Hyccin PI4KA lipid kinase complex subunit 1 (Hycc1), Rattus norvegicus [A0A8I5ZKS4]

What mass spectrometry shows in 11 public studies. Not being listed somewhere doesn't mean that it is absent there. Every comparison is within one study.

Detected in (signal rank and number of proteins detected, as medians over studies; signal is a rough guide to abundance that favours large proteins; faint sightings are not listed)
kidney tubules  rank 1300 of 5900 (1 study)
glomerulus  rank 2100 of 6200 (1 study)
heart left ventricle  rank 1700 of 3300 (2 studies, 690 to 2700)
NR8383 cells  rank 2600 of 6000 (1 study)
heart  rank 3000 of 5500 (2 studies, 2700 to 3200)
bone marrow mesenchymal stromal cells  rank 3900 of 7300 (1 study)
INS-1E cells  rank 4600 of 10000 (1 study)
atrial cardiomyocytes  rank 3000 of 4400 (1 study)
hippocampus  rank 4400 of 7300 (2 studies, 3800 to 5100)

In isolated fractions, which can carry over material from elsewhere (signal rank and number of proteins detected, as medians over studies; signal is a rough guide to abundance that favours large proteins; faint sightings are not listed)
INS-1E cells, nucleus  rank 2100 of 9300 (1 study)

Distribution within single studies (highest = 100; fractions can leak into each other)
fractions of INS-1E cells: nucleus 100, membranes 30, whole 25, cytoplasm 9

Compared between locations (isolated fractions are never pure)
Rattus norvegicus INS-1E cells | cytoplasm vs total lysate | 3.5-fold lower (n=3)
Rattus norvegicus INS-1E cells | nucleus vs total lysate | 3.7-fold higher (n=3)